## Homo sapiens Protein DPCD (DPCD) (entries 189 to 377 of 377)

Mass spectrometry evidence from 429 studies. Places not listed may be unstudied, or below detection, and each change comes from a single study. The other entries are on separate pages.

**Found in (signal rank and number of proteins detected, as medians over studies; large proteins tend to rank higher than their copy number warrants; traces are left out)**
• fibroblasts (Homo sapiens with Murine respirovirus): no. 4200 of 7300 (1 study)
• HFFF-TERT fibroblasts (Homo sapiens with Human betaherpesvirus 5): no. 4300 of 7800 (1 study)
• Hs 578T cells: no. 3600 of 5500 (1 study)
• THP-1 cells: no. 3900 of 6200 (3 studies, 3400 to 4200)
• embryonic stem cells: no. 4400 of 8100 (4 studies, 3900 to 4700)
• breast: no. 4200 of 7300 (1 study)
• H441 cells: no. 4300 of 7700 (2 studies, 4100 to 4500)
• ovarian tumor: no. 4200 of 7300 (3 studies, 4000 to 4900)
• neurons: no. 3700 of 5800 (1 study)
• prefrontal cortex: no. 4600 of 8500 (1 study)
• MV4-11 cells: no. 4500 of 8400 (2 studies, 4400 to 4600)
• synovial fibroblasts: no. 3800 of 6000 (1 study)
• skin tumor: no. 4000 of 6500 (1 study)
• A549 cells (Homo sapiens with Influenza B virus): no. 3600 of 5300 (1 study)
• LNCaP AI cells: no. 4100 of 6700 (1 study)
• mobilized peripheral blood CD34+ cells: no. 4600 of 8300 (1 study)
• iPSC-derived cardiomyocytes: no. 4100 of 6500 (3 studies, 3200 to 5400)
• KBM-7 cells: no. 4400 of 7500 (1 study)
• U-87 MG cells: no. 4500 of 7900 (2 studies, 3900 to 5100)
• KM12L4a cells: no. 3800 of 5600 (1 study)
• HCT-15 cells: no. 3700 of 5400 (1 study)
• lung tumor: no. 4200 of 6800 (2 studies, 3900 to 4500)
• SW480 cells: no. 4500 of 7700 (4 studies, 3800 to 5000)
• colorectal cancer organoids: no. 4000 of 6200 (1 study)
• U2OS cells: no. 4400 of 7400 (5 studies, 2800 to 5200)
• MRC-5 cells (Homo sapiens with Simian adenovirus Y25 with Severe acute respiratory syndrome coronavirus 2): no. 3900 of 5900 (1 study)
• SW620 cells: no. 4200 of 6800 (3 studies, 3300 to 4400)
• differentiated neural progenitor cells: no. 4000 of 5900 (1 study)
• MDA-MB-231 cells: no. 4300 of 7000 (5 studies, 3100 to 6100)
• MDA-MB-468 cells: no. 5400 of 11000 (1 study)
• SNU-C5 cells (Homo sapiens with Escherichia coli): no. 4900 of 9100 (1 study)
• dermal fibroblasts: no. 4000 of 6100 (4 studies, 3100 to 4200)
• GP2d cells: no. 4100 of 6200 (1 study)
• induced neurons: no. 4500 of 7600 (3 studies, 3500 to 4900)
• A549-hACE2 cells (Homo sapiens with Severe acute respiratory syndrome coronavirus 2): no. 4300 of 6700 (1 study)
• lymphoma cell lines: no. 5000 of 9100 (1 study)
• organotypic epidermis: no. 4300 of 6700 (1 study)
• Huh7 cells: no. 4800 of 8500 (4 studies, 2700 to 7000)
• SNU-C5 cells: no. 4700 of 8000 (1 study)
• hTERT RPE-1 cells: no. 4600 of 7800 (2 studies, 4500 to 4700)
• 293T cells: no. 4600 of 7600 (1 study)
• cultured cancer cells: no. 4800 of 8300 (1 study)
• OV81.2 cells: no. 4500 of 7200 (1 study)
• choroid plexus organoids: no. 4200 of 6300 (1 study)
• TIG-3 cells: no. 4300 of 6700 (1 study)
• BJ-5ta cells: no. 4300 of 6400 (1 study)
• Mast97 cells: no. 5000 of 8700 (1 study)
• endothelial colony forming cells: no. 4900 of 8300 (1 study)
• 293T cells (Homo sapiens with Severe acute respiratory syndrome coronavirus 2): no. 4600 of 7600 (1 study)
• leukemic stem/progenitor cells: no. 4700 of 7800 (1 study)
• A549-hACE2 cells: no. 4400 of 6700 (1 study)
• T-ALL cells: no. 4600 of 7500 (1 study)
• HPAC cells: no. 4200 of 6100 (1 study)
• IMR-90 cells: no. 4600 of 7500 (1 study)
• SNU-423 cells: no. 4400 of 6600 (1 study)
• trophectoderm-like cells: no. 5100 of 8600 (1 study)
• KCNR cells: no. 5200 of 8700 (1 study)
• LM2 cells: no. 4700 of 7100 (1 study)
• skin organoid epidermis: no. 4700 of 7100 (1 study)
• Jurkat cells: no. 4900 of 8000 (2 studies, 4400 to 5400)
• VCaP cells: no. 4700 of 7100 (1 study)
• K029A cells: no. 4600 of 6600 (1 study)
• 1321N1 cells: no. 5900 of 11000 (1 study)
• 1BR3-hTERT cells: no. 4900 of 7400 (1 study)
• iPSC-derived retinal pigment epithelium: no. 4900 of 7600 (1 study)
• LP-1 cells: no. 5200 of 8100 (1 study)
• LS180 cells: no. 6000 of 11000 (1 study)
• HepG2 cells: no. 5200 of 8200 (4 studies, 3700 to 5800)
• valve interstitial cells: no. 5000 of 7600 (1 study)
• HMC3 cells: no. 5300 of 8200 (1 study)
• Caco-2 cells (Homo sapiens with Severe acute respiratory syndrome coronavirus 2): no. 5000 of 7400 (1 study)
• NB1 cells: no. 5400 of 8300 (2 studies, 4500 to 6300)
• KYSE-270 cells: no. 5400 of 8300 (1 study)
• gastric cancer cell lines: no. 5200 of 7500 (1 study)
• MAST109 cells: no. 5800 of 8700 (1 study)
• NCI-H660 cells: no. 6200 of 9500 (1 study)
• SK-MEL-28 cells: no. 6800 of 11000 (1 study)
• Merkel cell carcinoma xenograft tumor (Homo sapiens with Mus musculus): no. 6800 of 11000 (1 study)

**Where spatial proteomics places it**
• cytosol: HEK293 cells, SGBS preadipocytes, iNeurons
• nucleus: CFBE41o- cells

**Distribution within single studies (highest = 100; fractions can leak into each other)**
• autonomic ganglia cancer cell lines 100, soft tissue cancer cell lines 67, kidney cancer cell lines 57, endometrium cancer cell lines 54, down to upper aerodigestive tract cancer cell lines 28
• BT-549 cells 100, HCC1187 cells 76, MCF7 cells 75, HCC70 cells 74, down to SK-BR-3 cells 49
• T47D cells 100, CAL-51 cells 69, HCC38 cells 61, HCC1419 cells 57, down to SUM149PT cells 23
• BT-549 cells 100, MDA-MB-453 cells 63, SUM185PE cells 61, HCC2157 cells 56, down to HCC1599 cells 42
• T47D cells 100, HCC1937 cells 49, MDA-MB-415 cells 3, MCF7 cells 2
• A375 cells 100, RPMI-7951 cells 49, SH-4 cells 46, SK-MEL-3 cells 42, down to SK-MEL-1 cells 33
• MOLT-14 cells 100, PEER cells 84, TANOUE cells 52, MOLT-17 cells 51, down to REH cells 9
• TT cells 100, COR-L24 cells 94, KYSE-270 cells 45, SU.86.86 cells 2
• SK-N-AS cells 100, HEK293T cells 78, CAL-33 cells 57, Jurkat cells 9
• HEK293T cells 100, RPE1 cells 100, HCT116 cells 92, U2OS cells 34
• NCI-H1975 cells 100, A431 cells 77, SK-MEL-2 cells 64, NCI-H2030 cells 61, down to Jurkat cells 19
• NCI-H1975 cells culture medium 100, NCI-H1437 cells culture medium 53, NCI-H23 cells culture medium 46
• NIH:OVCAR-3 cells 100, OVSAHO cells 80, A2780 cells 48, IGROV1 cells 38, down to JHOC-5 cells 17
• NOMO-1 cells 100, MOLM-16 cells 73, K562 cells 45
• fractions of HEK293T cells: whole 100, microsomes 78, REEP5-positive ER membrane vesicles 49

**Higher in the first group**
• 6 Gy irradiation (48 h) vs untreated, in PBRM1 knockout cells [human 1BR3-hTERT immortalized fibroblasts]: 1.4x (n=2)
• EBV infection (2 days) vs uninfected [primary B cells isolated from human peripheral blood and cultured]: 1.9x (n=3)
• EBV infection (4 days) vs uninfected [primary B cells isolated from human peripheral blood and cultured]: 6.1x (n=3)
• EBV infection (7 days) vs uninfected [primary B cells isolated from human peripheral blood and cultured]: 7.3x (n=3)
• EBV infection (14 days) vs uninfected [primary B cells isolated from human peripheral blood and cultured]: 8.4x (n=3)
• EBV infection (28 days) vs uninfected [primary B cells isolated from human peripheral blood and cultured]: 7.7x (n=3)
• triple-negative breast tumor vs matched adjacent non-tumor tissue [surgically resected breast tissue from patients with triple-negative breast cancer]: 1.5x (n=9)
• BT-549 triple-negative breast cancer cells vs non-tumorigenic MCF-10A cells [human BT-549 breast cancer cells vs human MCF-10A breast epithelial cells]: 3.1x (n=9)
• SARS-CoV-2 infection (24 h) vs mock [human Calu-3 cells]: 1.8x (n=3)
• day 25 vs day 0 of differentiation [human cerebral organoids derived from stem cells]: 1.8x (n=4)
• day 43 vs day 0 of differentiation [human cerebral organoids derived from stem cells]: 1.9x (n=4)
• p53 and p62 double knockdown vs control shRNA [cultured human cancer cells carrying mutant p53 R273H]: 2.1x (n=2)
• 30 days of differentiation vs undifferentiated stem cells [human neocortex-derived neuroepithelial stem cell cultures]: 7.5x (n=3)
• 60 days of differentiation vs undifferentiated stem cells [human neocortex-derived neuroepithelial stem cell cultures]: 8.5x (n=3)
• 90 days of differentiation vs undifferentiated stem cells [human neocortex-derived neuroepithelial stem cell cultures]: 6.7x (n=3)
• 120 days of differentiation vs undifferentiated stem cells [human neocortex-derived neuroepithelial stem cell cultures]: 7.2x (n=2)
• embryoid bodies vs iPSCs [embryoid bodies differentiated from human hi12 iPSCs vs human hi12 induced pluripotent stem cells]: 1.4x (n=3)
• embryoid body differentiation vs undifferentiated stem cells [embryoid bodies differentiated from human H9 embryonic stem cells vs human H9 embryonic stem cells]: 1.5x (n=3)
• 5 µM FRB44 vs untreated [patient-derived GNS166 glioma stem cells cultured as adherent neural stem cell cultures]: 2.9x (n=4)
• 5 µM FRB56 vs untreated [patient-derived GNS166 glioma stem cells cultured as adherent neural stem cell cultures]: 4.3x (n=4)
• TM9SF2 knockdown vs non-targeting shRNA control [human H460 lung cancer cells]: 1.6x (n=3)
• hypoxia (1% O2, 1 week) vs normoxia (21% O2) [human HEK293 wild-type cells]: 1.6x (n=3)
• miR-34a vs negative control siRNA [human HEK293T cells]: 1.4x (n=5)
• abasic-modified miR-34a vs negative control siRNA [human HEK293T cells]: 1.3x (n=5)
• 14 days on 3D PDMS scaffolds vs day 0 [CD34-positive hematopoietic stem cells from mobilized peripheral blood of healthy donors, expanded in vitro]: 2.3x (n=4)
• HNF4A DNA-binding domain deletion vs wild type, at day 9 [hepatic progenitor cells (day 9 of differentiation) derived from human embryonic stem cells]: 1.7x (n=4)
• HNF4A DNA-binding domain deletion vs wild type, at day 16 [immature hepatocytes (day 16 of differentiation) derived from human embryonic stem cells]: quantified only in Day 16 DBD mutant (n=4)
• miR-940 overexpression vs control pre-miR transfection [human HT-1080 fibrosarcoma cells]: 2.2x (n=4)
• day 7 vs day 0 of differentiation [human imBMEP-A immortalized bone marrow erythroid progenitor cells]: 2.7x (n=8)
• Inflachromene (5 days) vs untreated [proliferative early-passage human IMR90 lung fibroblasts]: 2.1x (n=3)
• DMAG-17 (3 days) vs untreated [proliferative early-passage human IMR90 lung fibroblasts]: 1.8x (n=3)
• day 4 of differentiation vs day 0 iPSCs [human Ff-I01 iPSCs differentiated into hepatocyte-like cells in 2D culture]: 2x (n=2)
• erdafitinib-resistant vs parental [human JMSU1 bladder cancer cells]: 2.1x (n=3)
• chronic BRAF-inhibitor resistant vs parental, both DMSO-treated [human K029A melanoma cells]: 3.1x (n=3)
• imatinib-resistant ImR vs parental K562, both drug-free [human K562 chronic myeloid leukemia cells and their imatinib-resistant derivative ImR]: 2.3x (n=4)
• MALAT1 knockdown vs negative control [human LM3 hepatocellular carcinoma cells]: quantified only in MALAT1 knockdown (n=3)
• STARD7 shRNA knockdown vs control shRNA [human MCF7 breast cancer cells]: 1.6x (n=3)
• WEHI-092 (10 µM, 24 h) vs DMSO [human MDA-MB-231 breast cancer cells]: 1.9x (n=4)
• Plasmax vs DMEM culture medium [human MDA-MB-231BR breast cancer cells]: quantified only in Plasmax (n=3)
• doxycycline-induced EWSR1-FLI1 knockdown vs untreated [human MHH-ES-1 Ewing sarcoma cells with doxycycline-inducible EWSR1-FLI1 shRNA]: 2.3x (n=3)
• EZH2 inhibitor vs DMSO [human OCI-Ly18 diffuse large B cell lymphoma cells]: 1.5x (n=4)
• DOT1L inhibitor plus EZH2 inhibitor vs DMSO [human OCI-Ly18 diffuse large B cell lymphoma cells]: 1.7x (n=4)
• doxycycline-induced EWSR1-FLI1 knockdown vs untreated [human RD-ES Ewing sarcoma cells with doxycycline-inducible EWSR1-FLI1 shRNA]: 1.7x (n=3)
• retinoic acid then retinoic acid plus TPA in 3% FBS for 6 days vs undifferentiated [human SH-SY5Y neuroblastoma cells]: 1.9x (n=3)
• differentiation for 10 days vs undifferentiated, wild type [human SH-SY5Y neuroblastoma cells]: 1.7x (n=3)
• doxycycline-induced EWSR1-FLI1 knockdown vs untreated [human SK-ES-1 Ewing sarcoma cells with doxycycline-inducible EWSR1-FLI1 shRNA]: 1.6x (n=3)
• 3D culture vs 2D culture [human SK-HEP-1 hepatocellular carcinoma cells]: 1.6x (n=4)
• 8 days vs 0 min of differentiation [human pluripotent stem cells differentiating into cerebral organoids]: 1.6x (n=4)
• hypoxia vs normoxia, both at pH 7.4 [human SW1222 colorectal cancer cells]: 1.7x (n=3)
• hypoxia vs normoxia, both at pH 6.4 [human SW1222 colorectal cancer cells]: 1.9x (n=3)
• DON plus prostratin vs untreated [human U937 promonocytic cells]: 1.6x (n=3)

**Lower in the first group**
• osteogenic induction for 14 days vs growth medium (day 0), mock control cells [human ASC/TERT1 adipose-derived mesenchymal stem cells carrying an empty vector]: 3.5x (n=3)
• osteogenic induction for 14 days vs growth medium (day 0), control shRNA cells [human ASC/TERT1 adipose-derived mesenchymal stem cells carrying a control shRNA vector]: 3.1x (n=3)
• Plasmax vs DMEM culture medium [human CRL-1620 brain cancer cells]: quantified only in DMEM (n=3)
• STIL vs FOXJ1-negative epithelium [laser-microdissected epithelial cells from human fallopian tube lesions and high-grade serous carcinoma]: 1.6x (n=8)
• invasive carcinoma vs FOXJ1-negative epithelium [laser-microdissected epithelial cells from human fallopian tube lesions and high-grade serous carcinoma]: 2.6x (n=6)
• COX6B1 knockout vs wild type [human HEK293 cells]: 1.7x (n=3)
• day 1 vs day 0 of neuronal differentiation [H9 human embryonic stem cells differentiating into induced neurons by NGN2 induction]: 1.5x (n=2)
• day 2 vs day 0 of neuronal differentiation [H9 human embryonic stem cells differentiating into induced neurons by NGN2 induction]: 1.8x (n=2)
• day 11 of differentiation vs day 0 iPSCs [human Ff-I01 iPSCs differentiated into hepatocyte-like cells in 2D culture]: 2x (n=3)
• day 13 of differentiation vs day 0 iPSCs [human Ff-I01 iPSCs differentiated into hepatocyte-like cells in 2D culture]: 2.9x (n=3)
• day 17 of differentiation vs day 0 iPSCs [human Ff-I01 iPSCs differentiated into hepatocyte-like cells in 2D culture]: 10x (n=2)
• day 21 of differentiation vs day 0 iPSCs [human Ff-I01 iPSCs differentiated into hepatocyte-like cells in 2D culture]: 11x (n=3)
• day 15 of differentiation vs day 0, wild type [human LUHMES cells differentiated towards neurons in culture]: 1.7x (n=3)
• co-culture with neural progenitor cells vs spheroids alone [human MCF-7 breast cancer cells FACS-sorted from 3D spheroids]: 1.5x (n=4)
• long-term estrogen-deprived (LTED) cells in their own estrogen-free medium vs parental cells in normal medium [human MCF7 breast cancer cells]: 1.7x (n=3)
• long-term estrogen deprivation vs parental regular medium [human MCF7 breast cancer cells]: 2x (n=3)
• day 120 vs day 40 in hSYN1::dTomato+ neurons [hSYN1::dTomato-positive cells FACS-sorted from telencephalic organoids grown from human H9 dual reporter stem cells]: 1.5x (n=3)
• DOT1L inhibitor plus EZH2 inhibitor vs DMSO [human OCI-Ly8 diffuse large B cell lymphoma cells]: 1.7x (n=4)
• PC3 prostate cancer cells vs benign RWPE-1 cells, both in MEM [human PC3 prostate cancer cells vs human RWPE-1 benign prostate epithelial cells]: 2x (n=3)
• day 8 vs day 0 of neuronal induction, 3D culture [human ReNcell neural stem cells differentiated into neurons]: 1.4x (n=2)
• day 18 vs day 0 of neuronal induction, 3D culture [human ReNcell neural stem cells differentiated into neurons]: 1.6x (n=2)
• miR-143 mimic vs scrambled control miRNA [primary human retinal endothelial cells]: 2x (n=4)
• differentiated vs undifferentiated, wild type [human SH-SY5Y neuroblastoma cells]: 1.7x (n=3)
• day 60 vs day 40 [intact dorsal forebrain-enriched telencephalic organoids grown from human H9 embryonic stem cells]: 1.4x (n=3)

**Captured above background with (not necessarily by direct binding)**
• GlcNAz labeling vs no GlcNAz [GlcNAz click-chemistry pull-downs from human HEK293T cells]: 5.5x (n=3)
• wild-type 3xFLAG-RPAP3 pull-down vs empty FLAG vector [anti-FLAG pull-downs from human HEK293T cells]: quantified only in RPAP3 WT (n=3)
• PSMC2-BirA* pull-down vs BirA* alone [streptavidin pull-downs from human HEK293T (Flp-In T-REx 293) cells with tetracycline-induced expression of the biotin ligase BirA*, grown with biotin]: 5.4x (n=4)
• FLAG-USP19 pull-down vs FLAG-MXRA8 pull-down [anti-FLAG pull-downs from human HEK293T cells]: 3.3x (n=4)

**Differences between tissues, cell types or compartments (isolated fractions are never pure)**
• FOXJ1-positive vs FOXJ1-negative epithelium [laser-microdissected epithelial cells from human fallopian tube lesions and high-grade serous carcinoma]: 2.8x higher (n=25)
• foreskin fibroblasts vs H9 embryonic stem cells [Homo sapiens]: 1.3x higher (n=3)
• HCT116 vs HCT15 cells, both with BSA vehicle [Homo sapiens]: 2x higher (n=6)
• nuclear fraction vs cytoplasmic fraction [Homo sapiens HEK293F cells]: 4.5x lower (n=4)
• microsomes vs cell lysate [human HEK293T cells expressing cleavable epitope-tagged REEP5]: 1.4x lower (n=3)
• microsomes vs cell lysate [human HEK293T cells expressing cleavable epitope-tagged SEC61b]: 1.6x lower (n=3)
• HepG2 cells vs PH5CH hepatocytes [Homo sapiens]: 1.9x lower (n=3)
• HT-29 cells vs iPSCs [Homo sapiens]: 1.3x higher (n=3)
• HUVECs vs iPSCs [Homo sapiens]: 2.6x higher (n=3)
• hiPS cells vs HEK293 cells, both carrying inducible KRAB-dCas9 [Homo sapiens]: 5.6x lower (n=3)
• KURAMOCHI vs OVSAHO cells [Homo sapiens]: 2.3x lower (n=6)
• KURAMOCHI vs NIHOVCAR3 cells [Homo sapiens]: 2.9x lower (n=6)
• nucleus vs whole cell input [human neural stem cells]: 1.7x lower (n=4)
• nucleus vs cytosol [human neural stem cells]: 1.8x lower (n=4)
• skull vs pelvis [Homo sapiens]: 1.6x higher (n=15)